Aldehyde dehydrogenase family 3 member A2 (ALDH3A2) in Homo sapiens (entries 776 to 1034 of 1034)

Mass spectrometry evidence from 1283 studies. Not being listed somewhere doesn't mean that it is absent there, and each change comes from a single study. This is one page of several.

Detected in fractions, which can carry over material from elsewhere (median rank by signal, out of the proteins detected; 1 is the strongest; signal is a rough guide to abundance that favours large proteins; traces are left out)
- HEK293T cells, mitochondria [rank 580 of 2900 (1 study)]
- HEK293 cells, mitochondria [rank 660 of 3400 (5 studies, 320 to 740)]
- virions (Zaire ebolavirus with Homo sapiens) [rank 650 of 3300 (1 study)]
- fetal cortex cerebroids, insoluble extracellular matrix fraction [rank 570 of 2500 (1 study)]
- MIA PaCa-2 cells, membranes [rank 550 of 2300 (1 study)]
- SiHa cells, cytoplasm [rank 530 of 2200 (1 study)]
- NGP cells, plasma membrane [rank 860 of 5500 (1 study)]
- kidney tubulointerstitium, extracellular matrix-enriched fraction [rank 460 of 1500 (1 study)]
- SK-BR-3 cells, membranes [rank 580 of 2500 (1 study)]
- neuroblastoma xenograft, plasma membrane [rank 780 of 4300 (1 study)]
- Huh7 cells, cytoplasm [rank 920 of 5700 (1 study)]
- MCF7 cells, membrane and organelle fraction [rank 520 of 1800 (1 study)]
- BEAS-2B cells, cytoplasm [rank 760 of 3800 (1 study)]
- SH-SY5Y cells, plasma membrane [rank 850 of 4600 (1 study)]
- metastatic melanoma tissue, extracellular vesicles [rank 990 of 6000 (1 study)]
- naive pluripotent stem cells, chromatin [rank 970 of 5600 (1 study)]
- SHEP21N cells, membranes [rank 740 of 3200 (1 study)]
- U2OS cells, mitochondria [rank 630 of 2100 (1 study)]
- NLF cells, plasma membrane [rank 950 of 4300 (1 study)]
- cerebral cortex, microvessels [rank 1200 of 6100 (1 study)]
- engineered vascular tissue, soluble extract [rank 1400 of 8100 (1 study)]
- HEK293 cells, soluble fraction [rank 1000 of 4300 (1 study)]
- PNT2 cells, membranes [rank 880 of 3000 (1 study)]
- pancreatic cancer cell lines, cell surface [rank 960 of 3600 (1 study)]
- kidney organoids, cellular fraction [rank 1100 of 4100 (1 study)]
- hippocampus, lysis buffer extract [rank 1100 of 4300 (1 study)]
- SK-N-BE(2)-C cells, plasma membrane [rank 1200 of 4900 (1 study)]
- U2OS cells, mitochondria-enriched membranes [rank 1100 of 3900 (1 study)]
- IMR-5 cells, plasma membrane [rank 1200 of 4500 (1 study)]
- Huh7 cells, nucleus [rank 1200 of 4200 (1 study)]
- brain white matter, myelin [rank 1300 of 4600 (1 study)]
- cerebral cortex, synaptoneurosomes [rank 1500 of 5400 (1 study)]
- angular gyrus, sarkosyl-insoluble fraction [rank 1800 of 7500 (1 study)]
- LAPC-4 cells, extracellular vesicles [rank 1600 of 5600 (1 study)]

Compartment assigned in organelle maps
- endoplasmic reticulum [Flp-In 293 cells, MRC-5 cells, fibroblasts, U2OS cells, liver, HEK293 cells, SGBS adipocytes, iNeurons, CFBE41o- cells, A549 cells]

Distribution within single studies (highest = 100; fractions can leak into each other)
- esophagus cancer cell lines 100, upper aerodigestive tract cancer cell lines 86, biliary tract cancer cell lines 85, central nervous system cancer cell lines 77, down to autonomic ganglia cancer cell lines 19
- HCC1937 cells 100, HCC1954 cells 95, HCC1187 cells 91, SK-BR-3 cells 73, down to HCC1569 cells 50
- BT-20 cells 100, HCC1419 cells 96, HCC1143 cells 42, MCF7 cells 42, down to CAL-51 cells 31
- MDA-MB-468 cells 100, HCC1937 cells 85, MDA-MB-453 cells 72, HCC2157 cells 66, down to SUM185PE cells 51
- hepatocytes 100, Kupffer cells 14, hepatic stellate cells 6, liver sinusoidal endothelial cells 2
- induced pluripotent stem cells 100, embryoid bodies 83, foreskin fibroblasts 46
- embryonic stem cells 100, embryoid bodies 56, foreskin fibroblasts 50
- BT-20 cells 100, HCC1937 cells 60, T47D cells 29, MCF7 cells 13, down to MDA-MB-415 cells 12
- epidermis 100, stratum corneum 48, dermis 23, subcutis 18
- ML-2 cells 100, NB4 cells 68, HL-60 cells 56, SKM-1 cells 56, down to UT-7 cells 11
- RPMI-7951 cells 100, SK-MEL-3 cells 90, A375 cells 84, SH-4 cells 55, down to G-361 cells 24
- TMD5 cells 100, HAL-01 cells 75, NALM-16 cells 71, Kasumi-2 cells 69, down to PEER cells 11
- TT cells 100, SU.86.86 cells 74, COR-L24 cells 43, KYSE-270 cells 32
- lung alveoli 100, fibroblastic foci 43, mature scar 42
- NUGC cells 100, MKN cells 53, HFE cells 24
- induced pluripotent stem cells 100, HUVEC 37, iPSC-derived endothelial cells 31
- CAL-33 cells 100, HEK293T cells 32, SK-N-AS cells 18, Jurkat cells 11
- adipocytes 100, white adipose tissue 50, stromal vascular fraction 17
- HuH-1 cells 100, SNU-387 cells 46, SNU-182 cells 32, Huh7 cells 21, down to HLE cells 5
- NCI-H2030 cells 100, SK-MEL-2 cells 47, MCF7 cells 39, NCI-H1975 cells 29, down to SK-MEL-147 cells 10
- HPAC cells 100, AsPC-1 cells 72, MIA PaCa-2 cells 33, Panc 10.05 cells 23, down to SW1990 cells 14
- LNCaP cells 100, A549 cells 83, HepG2 cells 53, MCF7 cells 42, down to K562 cells 1
- HuH-1 cells 100, SNU-387 cells 46, SNU-182 cells 32, Huh7 cells 21, down to PH5CH-LTm cells 4
- NBL-S cells 100, SH-SY5Y cells 66, NLF cells 35
- astrocytes 100, GIN8 cells 87, GIN28 cells 64, GIN31 cells 42
- CaOV3 cells 100, NIH:OVCAR-3 cells 60, KURAMOCHI cells 57, SK-OV-3 cells 49, down to ES-2 cells 18
- NOMO-1 cells 100, MOLM-16 cells 31, K562 cells 3
- MCF10A cells 100, BT-549 cells 27, MDA-MB-231 cells 24
- fractions of HEK293T cells: REEP5-positive ER membrane vesicles 100, microsomes 10, whole 4
- fractions of HEK293T cells: SEC61b-positive ER membrane vesicles 100, microsomes 19, whole 18
- fractions of MDA-MB-231 cells: motile vesicles 100, blebbisomes 72, large extracellular vesicles 31, small extracellular vesicles 9

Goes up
- human 1BR3-hTERT immortalized fibroblasts; 6 Gy irradiation (48 h) vs untreated, in PBRM1 knockout cells: 1.6x (n=2)
- human 22Rv1 prostate cancer cells; long-term zinc treatment vs untreated: 1.5x (n=3)
- human 22Rv1 prostate cancer cells; PeS-9 (4 µM, 4 h) vs DMSO vehicle: 1.5x (n=3)
- human 22Rv1 prostate cancer cells; PeS-9 (4 µM, 48 h) vs DMSO vehicle: 1.5x (n=3)
- human 22Rv1 prostate cancer cells vs human RWPE-1 benign prostate epithelial cells; 22Rv1 prostate cancer cells vs benign RWPE-1 cells, both in MEM: 3.3x (n=3)
- human ASC/TERT1 adipose-derived mesenchymal stem cells carrying an empty vector; osteogenic induction for 14 days vs growth medium (day 0), mock control cells: 2.3x (n=3)
- human ASC/TERT1 adipose-derived mesenchymal stem cells carrying a control shRNA vector; osteogenic induction for 14 days vs growth medium (day 0), control shRNA cells: 1.9x (n=3)
- primary B cells isolated from human peripheral blood and cultured; EBV infection (14 days) vs uninfected: 1.6x (n=3)
- primary B cells isolated from human peripheral blood and cultured; EBV infection (28 days) vs uninfected: 1.7x (n=3)
- purified blood neutrophil granulocytes from humans; chronic granulomatous disease vs healthy: 1.8x (n=5)
- human bone marrow-derived mesenchymal stromal cells expanded in culture; adipogenic differentiation (14 days) vs undifferentiated: 4.3x (n=5)
- human colon cancer epithelial cells in culture; PCM554 vs control: 1.7x (n=3)
- 10-week cortical organoids differentiated from human induced pluripotent stem cells vs human induced pluripotent stem cells (UCLiOO017-A-1 line); cortical organoids (IDMA medium) vs undifferentiated iPSCs: 1.9x (n=3)
- 10-week cortical organoids differentiated from human induced pluripotent stem cells vs human induced pluripotent stem cells (UCLiOO017-A-1 line); cortical organoids (BrainPhys medium) vs undifferentiated iPSCs: 2.3x (n=3)
- cultured human cells; covalent PIN1 inhibitor CL74 vs DMSO: 1.4x (n=2)
- cultured human cells; STM METTL3 inhibitor vs DMSO: 1.5x (n=4)
- normal human dermal fibroblasts cultured in vitro; conversion into adipocyte-like cells vs non-converted fibroblasts: 1.6x (n=6)
- human neocortex-derived neuroepithelial stem cell cultures; 30 days of differentiation vs undifferentiated stem cells: 2.3x (n=3)
- human neocortex-derived neuroepithelial stem cell cultures; 60 days of differentiation vs undifferentiated stem cells: 2.9x (n=3)
- human neocortex-derived neuroepithelial stem cell cultures; 90 days of differentiation vs undifferentiated stem cells: 2.4x (n=3)
- human neocortex-derived neuroepithelial stem cell cultures; 120 days of differentiation vs undifferentiated stem cells: 5.1x (n=2)
- adipocytes differentiated in culture from stromal vascular fraction cells of human subcutaneous adipose tissue; rosiglitazone vs solvent control: 6.4x (n=7)
- FACS-sorted erythroid cells from in vitro differentiation of human CD34+ hematopoietic stem and progenitor cells; late basophilic stage vs proerythroblast/early basophilic stage: 1.7x (n=4)
- FACS-sorted erythroid cells from in vitro differentiation of human CD34+ hematopoietic stem and progenitor cells; polychromatophilic stage vs late basophilic stage: 2.7x (n=4)
- FACS-sorted erythroid cells from in vitro differentiation of human CD34+ hematopoietic stem and progenitor cells; orthochromatic stage vs polychromatophilic stage: 4.7x (n=4)
- human HaCaT keratinocyte cells transduced with lentiviral shRNA; filaggrin shRNA knockdown vs scrambled shRNA control: 1.7x (n=4)
- left ventricular myocardium of adult women; non-peripartum cardiomyopathy vs healthy donors: 1.4x (n=4)
- human HEK293T cells; MG132 vs DMSO in cysteine-free medium: 1.9x (n=4)
- CD34-positive hematopoietic stem cells from mobilized peripheral blood of healthy donors, expanded in vitro; 14 days on 3D PDMS scaffolds vs day 0: 1.6x (n=4)
- human induced pluripotent stem cells undergoing hepatogenic differentiation; day 12 of hepatogenic differentiation vs day 0 undifferentiated: 2.9x (n=4)
- human induced pluripotent stem cells undergoing hepatogenic differentiation; day 12 of HC3X differentiation vs day 0 undifferentiated: 3.6x (n=4)
- human induced pluripotent stem cells undergoing hepatogenic differentiation; day 20 of HC3X differentiation vs day 0 undifferentiated: 3.2x (n=4)
- human HT-1080 cells; PSTK knockout vs wild type: 2.8x (n=5)
- human HT-1080 cells; PSTK knockout vs wild type, both treated with BSO: 2.5x (n=5)
- human HT-29 colorectal adenocarcinoma cells; 50 µM mitragynine (24 h) vs DMSO vehicle: 1.5x (n=5)
- polysomes isolated from human Huh7 cells; poliovirus (4 h) vs mock: 2x (n=3)
- human Huh7 cells; 10 µM DUBTAC A1 (48 h) vs DMSO: 1.6x (n=3)
- proliferative early-passage human IMR90 lung fibroblasts; Inflachromene (5 days) vs untreated: 2.2x (n=3)
- proliferative early-passage human IMR90 lung fibroblasts; serum starvation (0.01% FBS, 1 day) vs complete medium: 1.8x (n=3)
- human hiPSC-derived Ngn2-induced neurons vs human hiPSCs; Ngn2-induced neurons (18 days) vs hiPSCs: 2.7x (n=2)
- H9 human embryonic stem cells differentiating into induced neurons by NGN2 induction; day 2 vs day 0 of neuronal differentiation: 1.8x (n=2)
- day-12 induced neurons derived from human H9 embryonic stem cells; ATG12 knockout vs wild type: 1.3x (n=3)
- human H9 embryonic stem cell-derived induced neurons at day 20 of differentiation; ATG12 knockout vs wild type: 1.4x (n=4)
- small extracellular vesicles from the supernatant of human iPSC-derived astrocytes; JC polyomavirus infection (day 21) vs mock infection: 1.6x (n=4)
- human iPSC-derived cardiomyocytes; day 60 vs day 5 of maturation, wild type: 2.2x (n=3)
- human KOLF2.1J iPSCs differentiated into neurons in culture; day 7 of neuronal differentiation vs undifferentiated iPSCs: 1.5x (n=5)
- human KOLF2.1J iPSCs differentiated into neurons in culture; day 14 of neuronal differentiation vs undifferentiated iPSCs: 1.6x (n=5)
- human KOLF2.1J iPSCs differentiated into neurons in culture; day 21 of neuronal differentiation vs undifferentiated iPSCs: 1.7x (n=5)
- human NGN3-inducible iPSC-derived neurons (NGN3m line) differentiated in culture; day 5 vs day 3 of doxycycline-induced NGN3 differentiation: 1.6x (n=3)
- human Ff-I01 iPSCs differentiated into hepatocyte-like cells in 2D culture; day 4 of differentiation vs day 0 iPSCs: 3.9x (n=2)
- human Ff-I01 iPSCs differentiated into hepatocyte-like cells in 2D culture; day 7 of differentiation vs day 0 iPSCs: 3x (n=3)
- human Ff-I01 iPSCs differentiated into hepatocyte-like cells in 2D culture; day 9 of differentiation vs day 0 iPSCs: 1.6x (n=3)
- human Ff-I01 iPSCs differentiated into hepatocyte-like cells in 2D culture; day 11 of differentiation vs day 0 iPSCs: 1.5x (n=3); this study has 3 more such comparisons
- human K029A melanoma cells; chronic BRAF-inhibitor resistant vs parental, both DMSO-treated: 2.2x (n=3)
- immortalized human KM155C25 skeletal muscle satellite cells; differentiation day 1 (24 h) vs proliferating myoblasts (day -1): 1.4x (n=3)
- immortalized human KM155C25 skeletal muscle satellite cells; differentiation day 2 (48 h) vs proliferating myoblasts (day -1): 1.8x (n=3)
- immortalized human KM155C25 skeletal muscle satellite cells; differentiation day 3 (72 h) vs proliferating myoblasts (day -1): 1.8x (n=3)
- immortalized human KM155C25 skeletal muscle satellite cells; differentiation day 4 (96 h) vs proliferating myoblasts (day -1): 1.8x (n=3)
- fresh-frozen tumour tissue from patients with liver or bile duct cancers; hepatocellular carcinoma vs intrahepatic cholangiocarcinoma on normal liver: 3.8x (n=6)
- human LNCaP prostate cancer cells grown in 2D culture; bicalutamide-resistant vs parental: 4.6x (n=3)
- human LNCaP prostate cancer cells grown in 2D culture; apalutamide-resistant vs parental: 2.1x (n=3)
- human LNCaP prostate cancer cells grown as 3D organoids in matrix; bicalutamide-resistant vs parental: 1.7x (n=4)
- human LNCaP prostate cancer cells grown as 3D organoids in matrix; apalutamide-resistant vs parental: 1.8x (n=4)
- human LNCaP cells; compound T (48 h) vs DMSO: 2.5x (n=3)
- monocyte-derived myeloid cells from healthy human blood donors vs monocytes from healthy human blood donors; M1 macrophages vs monocytes: 2.3x (n=3)
- monocyte-derived myeloid cells from healthy human blood donors vs monocytes from healthy human blood donors; M2 macrophages vs monocytes: 1.9x (n=3)
- extracellular vesicles secreted by human MOLM-14 acute myeloid leukemia cells; 100 nM crenolanib vs DMSO control: 1.3x (n=3)
- extracellular vesicles secreted by human MOLM-14 acute myeloid leukemia cells; 10 nM crenolanib plus 50 nM HPI-1 vs DMSO control: 1.3x (n=3)
- 3D neural stem cell spheroids derived from human SBAD2 iPSCs by neural induction vs human SBAD2 induced pluripotent stem cells; day 21 neural stem cells vs day 0 iPSCs: 2.3x (n=5)
- hSYN1::dTomato-positive cells FACS-sorted from telencephalic organoids grown from human H9 dual reporter stem cells; day 120 vs day 40 in hSYN1::dTomato+ neurons: 1.6x (n=3)
- human OCI-Ly18 diffuse large B cell lymphoma cells; DOT1L inhibitor plus EZH2 inhibitor vs DMSO: 1.5x (n=4)
- human OCI-Ly8 diffuse large B cell lymphoma cells; EZH2 inhibitor vs DMSO: 1.6x (n=4)
- human OCI-Ly8 diffuse large B cell lymphoma cells; DOT1L inhibitor plus EZH2 inhibitor vs DMSO: 1.7x (n=4)
- human PANC-1 pancreatic cancer cells; PRLX-93936 (500 nM, 10 h) vs DMSO: 1.5x (n=3)
- human pancreatic ductal adenocarcinoma cells; sotorasib plus JWJ-01-306 vs sotorasib alone (5 days): 1.6x (n=3)
- human PC3 prostate cancer cells vs human RWPE-1 benign prostate epithelial cells; PC3 prostate cancer cells vs benign RWPE-1 cells, both in MEM: 1.6x (n=3)
- human ReNcell neural stem cells differentiated into neurons; day 8 vs day 0 of neuronal induction, 2D culture: 1.7x (n=2)
- human ReNcell neural stem cells differentiated into neurons; day 18 vs day 0 of neuronal induction, 2D culture: 1.9x (n=2)
- human ReNcell neural stem cells differentiated into neurons; day 3 vs day 0 of neuronal induction, 3D culture: 1.4x (n=2)
- human ReNcell neural stem cells differentiated into neurons; day 8 vs day 0 of neuronal induction, 3D culture: 1.9x (n=2)
- human ReNcell neural stem cells differentiated into neurons; day 18 vs day 0 of neuronal induction, 3D culture: 2.4x (n=2)
- right ventricular myocardium of human hearts; HFrEF with right ventricular dysfunction vs non-failing donor hearts: 1.6x (n=10)
- in vitro differentiated human SGBS adipocytes; 10 µM TBBPA vs DMSO (8 days): 1.7x (n=4)
- in vitro differentiated human SGBS adipocytes; 10 µM TCBPA vs DMSO (8 days): 1.6x (n=4)
- human SH-SY5Y neuroblastoma cells; differentiated vs undifferentiated, wild type: 1.9x (n=3)
- human SH-SY5Y neuroblastoma cells; retinoic acid in 10% FBS for 6 days vs undifferentiated: 3x (n=3)
- human SH-SY5Y neuroblastoma cells; retinoic acid then retinoic acid plus TPA in 10% FBS for 6 days vs undifferentiated: 2.7x (n=3)
- human SH-SY5Y neuroblastoma cells; retinoic acid in 3% FBS for 6 days vs undifferentiated: 2.5x (n=3)
- human SH-SY5Y neuroblastoma cells; differentiation for 10 days vs undifferentiated, wild type: 2.9x (n=3)
- human pluripotent stem cells differentiating into cerebral organoids; 4 days vs 0 min of differentiation: 1.4x (n=4)
- human pluripotent stem cells differentiating into cerebral organoids; 8 days vs 0 min of differentiation: 1.4x (n=4)
- human SUM159 breast cancer cells; MZ1-resistant vs parental: 1.6x (n=4)
- human SW1222 colorectal cancer cells; hypoxia vs normoxia, both at pH 6.4: 1.6x (n=3)
- human SW620 colorectal cancer cells; oxaliplatin vs untreated, both with scramble siRNA: 3.7x (n=3)
- human SW620 colorectal cancer cells; oxaliplatin vs untreated, both with OGT knockdown: 2.5x (n=3)
- human TIG-3 diploid fibroblasts; hTERT and SV40 large/small T immortalization vs parental cells: 2x (n=4)
- human TIG-3 diploid fibroblasts; c-Myc overexpression vs immortalized TS cells: 2.1x (n=4)
- human TIG-3 diploid fibroblasts; hTERT and SV40 T antigen immortalized vs wild type: 3.2x (n=4)
- human UM-Chor1 chordoma cells expressing Cas9; TBXT-inhibiting DARPin D4 vs control DARPin E3_5, both with non-targeting sgRNA: 2x (n=3)
- human UM-Chor1 chordoma cells expressing Cas9; TBXT-inhibiting DARPin D4 vs control DARPin E3_5, both with IGFBP3 knockout: 1.8x (n=3)

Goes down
- ascending colon biopsies from pediatric patients; Crohn's disease affected area vs control: 2.3x (n=32)
- ascending colon biopsies from pediatric patients; ulcerative colitis affected area vs control: 2.3x (n=30)
- primary B cells isolated from human peripheral blood and cultured; EBV infection (2 days) vs uninfected: 1.6x (n=3)
- chromatin fraction of human BLaER1 cells; 24 h after induction vs uninduced, both DMSO vehicle: 2x (n=3)
- surgically resected breast tissue from patients with triple-negative breast cancer; triple-negative breast tumor vs matched adjacent non-tumor tissue: 2.2x (n=9)
- human BT-549 breast cancer cells vs human MCF-10A breast epithelial cells; BT-549 triple-negative breast cancer cells vs non-tumorigenic MCF-10A cells: 3.6x (n=9)
- human C3A hepatocellular carcinoma cells; 3D culture vs 2D culture: 1.6x (n=3)
- primary chronic lymphocytic leukemia B cells from peripheral blood of patients, cultured ex vivo; 48 h after BCR stimulation vs before stimulation: 1.6x (n=6)
- primary chronic lymphocytic leukemia B cells from peripheral blood of patients, cultured ex vivo; 96 h after BCR stimulation vs before stimulation: 2.4x (n=6)
- formalin-fixed paraffin-embedded tissue from colorectal cancer patients; primary colorectal cancer tumour vs normal colon tissue: 2.1x (n=16)
- colon tissue of patients with metastatic colorectal cancer; primary colorectal carcinoma vs normal adjacent mucosa: 3.1x (n=4)
- colorectal carcinoma tissue vs colorectal adenoma tissue; colorectal cancer vs adenoma: 1.9x (n=30)
- human CRL-1620 brain cancer cells; Plasmax vs DMEM culture medium: 2.2x (n=3)
- cultured human cells (FamC set); Torin vs DMSO: 1.4x (n=4)
- embryoid bodies differentiated from human HS980 embryonic stem cells vs human HS980 embryonic stem cells; embryoid body differentiation vs undifferentiated stem cells: 1.8x (n=3)
- human H9 embryonic stem cells grown on Matrigel after passage on mouse feeder fibroblasts; DAP5 shRNA knockdown vs non-targeting shRNA: 1.9x (n=4)
- pan-cytokeratin-positive keratinocytes laser-microdissected from FFPE skin biopsies of people; toxic epidermal necrolysis vs healthy skin: 1.6x (n=5)
- human HCC827 lung adenocarcinoma cells; gefitinib-resistant HCC827/GR vs parental HCC827: 1.6x (n=3)
- lysosomes purified from human HEK293T cells; LYSET knockout vs wild type: 2.9x (n=3)
- immature hepatocytes (day 16 of differentiation) derived from human embryonic stem cells; HNF4A DNA-binding domain deletion vs wild type, at day 16: 1.9x (n=4)
- 3D spheroids of primary human hepatocytes; serum-free substitute vs fetal bovine serum at seeding, 2 weeks culture: 1.6x (n=4)
- cell surface of human HF-TERT fibroblasts infected with HCMV for 72 h; HCMV lacking UL148 and UL148D vs wild-type HCMV: 1.8x (n=2)
- NP-40-soluble fraction of human IMR90 lung fibroblasts; replicative senescent vs proliferative, both ATP-supplemented: 1.7x (n=4)
- total lysate of human IMR90 lung fibroblasts; replicative senescent vs proliferative: 1.7x (n=4)
- human induced pluripotent stem cells 201B7 vs human dermal fibroblasts HDF1388 in culture; iPSC 201B7 vs parental dermal fibroblasts: 1.6x (n=3)
- infrarenal abdominal aorta tissue from human adults; aneurysm tissue without thrombus vs control aorta: 2.8x (n=5)
- laser-microdissected inner epidermis (excluding stratum corneum) of human skin biopsies; lesional vs non-lesional skin of psoriasis patients: 1.9x (n=8)
- laser-microdissected inner epidermis (excluding stratum corneum) of human skin biopsies; lesional psoriasis skin vs healthy control skin: 2x (n=8)
- intestinal biopsies (ileum or colon) from newly diagnosed, treatment-naive patients and healthy controls; Crohn's disease vs healthy control: 1.7x (n=67)
- human iPSC-derived endothelial cells vs human induced pluripotent stem cells; iPSC-derived endothelial cells (day 21) vs undifferentiated iPSCs: 2.7x (n=3)
- human induced pluripotent stem cells differentiated into keratinocytes in culture; day 17 of differentiation vs day 0: 1.9x (n=5)
- adjacent non-tumour kidney tissue from patients with chromophobe renal cell carcinoma; chromophobe renal cell carcinoma tumour vs adjacent healthy kidney tissue: 18x (n=10)
- liver tissue from patients with hepatocellular carcinoma; hepatocellular carcinoma tumor vs adjacent non-tumor tissue: 2.1x (n=124)
- liver tissue of hepatocellular carcinoma patients; hepatocellular carcinoma tumor vs matched adjacent non-tumor tissue: 2.2x (n=8)
- RIPA-soluble protein fraction of human liver tissue; severe alcohol-related hepatitis vs healthy liver: 1.8x (n=11)
- RIPA-soluble protein fraction of human liver tissue; alcohol-related cirrhosis vs healthy liver: 1.8x (n=11)
- human LNCaP prostate cancer cells vs human RWPE-1 benign prostate epithelial cells; LNCaP prostate cancer cells vs benign RWPE-1 cells, both in MEM: 2.2x (n=3)
- lung tissue of non-small cell lung cancer patients; lung tumor vs normal tumor-adjacent tissue: 1.7x (n=25)
- early-stage non-small cell lung cancer tumours; squamous cell carcinoma vs adenocarcinoma: 1.3x (n=32)
- human MCF10A cells; TGF-β1 (10 days) vs untreated: 1.9x (n=2)
- human MCF7 breast cancer cells; long-term estrogen-deprived (LTED) vs parental, both serum-starved and unstimulated: 1.6x (n=3)
- human MDA-MB-231 breast cancer cells; Melbourne Medium vs conventional DMEM, both in 2D culture: 1.6x (n=4)
- human MDA-MB-231 breast cancer cells vs human MCF-10A breast epithelial cells; MDA-MB-231 triple-negative breast cancer cells vs non-tumorigenic MCF-10A cells: 4x (n=9)
- primary human myotubes differentiated in culture from skeletal muscle myoblasts in serum-free medium; IGF1 supplementation vs none, day 5 of differentiation: 1.5x (n=4)
- formalin-fixed paraffin-embedded pancreas tissue from people; pancreatoblastoma vs normal: 1.9x (n=9)
- human pancreatic ductal adenocarcinoma cells; sotorasib (5 days) vs DMSO: 1.7x (n=3)
- human PaTu-8902 pancreatic cancer cells; 5 uM brequinar (7 days) vs DMSO: 1.6x (n=3)
- human induced pluripotent stem cell-derived retinal pigment epithelium monolayers; 48 h after enzymatic dissociation vs undissociated monolayer: 1.4x (n=3)
- human SK-N-BE2 neuroblastoma cells; VZV infection (30 h) vs uninfected: 1.6x (n=4)
- human SKOV3-IP1 ovarian cancer cells; 500 nM decitabine vs untreated: 2.2x (n=3)

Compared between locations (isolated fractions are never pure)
- Homo sapiens extracellular vesicles; adipocyte-fraction EVs vs stromal vascular fraction EVs: 62x higher (n=11)
- Homo sapiens; primary adipocytes vs stromal vascular fraction: 5.7x higher (n=7)
- Homo sapiens ascites; EV-rich SEC fraction vs bulk protein SEC fraction: 6.3x lower (n=12)
- extracellular vesicles isolated by density gradient from postmortem brain tissue of individuals with Alzheimer's disease; density fraction 4 (endo-lysosomal-enriched EVs) vs fraction 1 (plasma membrane-enriched EVs): 2.1x higher (n=8)
- extracellular vesicles isolated by density gradient from postmortem brain tissue of individuals with Alzheimer's disease; density fraction 7 (mitochondria-enriched EVs) vs fraction 4 (endo-lysosomal-enriched EVs): 2x higher (n=8)
- extracellular vesicles isolated by density gradient from postmortem brain tissue of individuals with Alzheimer's disease; density fraction 8 vs fraction 1: 2.5x higher (n=5)
- archival FFPE triple-negative breast cancer tissue, laser-microdissected cellular neighborhoods; immune-enriched vs tumor-enriched cellular neighborhood: 1.6x lower (n=4)
- Homo sapiens; cancer-associated fibroblasts vs cancer cell lines: 3.2x lower (n=3)
- Homo sapiens CD4+ T cells; membrane/organelle fraction vs cytosol, resting cells: 4.6x higher (n=3)
- cortical brain tissue of healthy adult humans; isolated cerebral vessels vs bulk cortical tissue: 3x higher (n=4)
- microdissected layers of human developing neocortex; cortical plate vs ventricular zone: 2.3x lower (n=4, technical repeats)
- Homo sapiens cultured cells; nucleus vs cytoplasm in mock-infected cells: 4.5x lower (n=4)
- Homo sapiens; cultured fibroblasts vs cultured keratinocytes: 4.8x lower (n=5)
- Homo sapiens; embryonic stem cells vs foreskin fibroblasts: 2.5x higher (n=3)
- Homo sapiens; fibroblasts vs embryonic stem cells: 2.6x lower (n=3)
- Homo sapiens; fibroblastic focus vs adjacent alveoli: 2.3x lower (n=6)
- laser-capture microdissected formalin-fixed lung tissue from humans; fibroblastic foci vs IPF alveoli: 5.3x lower (n=12)
- Homo sapiens; fibroblasts vs iPSCs: 2.1x lower (n=3)
- Homo sapiens; foreskin fibroblasts vs H9 embryonic stem cells: 1.3x lower (n=3)
- Homo sapiens; foreskin fibroblasts vs HS980 embryonic stem cells: 2x lower (n=3)
- Homo sapiens HEK293F cells; nuclear fraction vs cytoplasmic fraction: 2.6x lower (n=4)
- human HEK293T cells expressing cleavable epitope-tagged REEP5; microsomes vs cell lysate: 2.3x higher (n=3)
- Homo sapiens; hepatic stellate cells vs hepatocytes: 15x lower (n=3)
- Homo sapiens; HepG2 cells vs PH5CH hepatocytes: 2x higher (n=3)
- Homo sapiens; Huh-7 Lunet hepatoma cells vs HEK293 cells: 4.7x higher (n=4)
- Homo sapiens; HUVECs vs iPSCs: 2.7x lower (n=3)
- Homo sapiens; hiPS cells vs HEK293 cells, both carrying inducible KRAB-dCas9: 2.5x higher (n=3)
- Homo sapiens; KURAMOCHI vs CAOV3 cells: 1.7x lower (n=6)
- Homo sapiens; liver sinusoidal endothelial cells vs hepatocytes: 50x lower (n=3)
- laser-microdissected formalin-fixed paraffin-embedded lung sections from people with idiopathic pulmonary fibrosis; blood vessels vs alveoli: 1.8x lower (n=3)
- extracellular vesicles from human MDA-MB-231 breast cancer cells; MoVes vs small EVs: 11x higher (n=3)
- Homo sapiens; islets vs exocrine tissue, non-pregnant: 1.9x lower (n=6)
- Homo sapiens; stroma vs tumor epithelium: 4.5x lower (n=15)
- Homo sapiens; PC3 vs 22RV1 cells, both vehicle controls in full medium: 2.8x lower (n=2)
- Homo sapiens; SCC-25 cells vs HSC-6 cells: 2.2x lower (n=3)
- Homo sapiens; subacromial bursa vs supraspinatus tendon: 1.8x higher (n=7)
- Homo sapiens; fibroblast-like synoviocytes vs mesenchymal stromal cells: 4.3x higher (n=5)
- Homo sapiens; whole adipose tissue vs stromal vascular fraction: 2.9x higher (n=7)

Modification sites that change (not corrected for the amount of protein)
- S293 phosphorylation (P51648): human HCT116 cells; Salmonella infection (30 min) vs uninfected: 2x higher (n=3)
- S293 phosphorylation (P51648): human HCT116 cells; Salmonella infection (2 h) vs uninfected: 2.1x higher (n=3)
- S293 phosphorylation (P51648): human MCF7 breast cancer cells; tamoxifen-resistant (TAMR) vs parental, both serum-starved and unstimulated: 5.9x higher (n=3)
- S293 phosphorylation (P51648): human PANC-1 pancreatic carcinoma cells; vvDD-IL2 vaccinia virus infection vs mock: 1.6x higher (n=4)
- S293 phosphorylation (P51648): human pancreatic ductal adenocarcinoma cells; copanlisib plus subasumstat (24 h) vs vehicle control (24 h): 1.7x higher (n=3)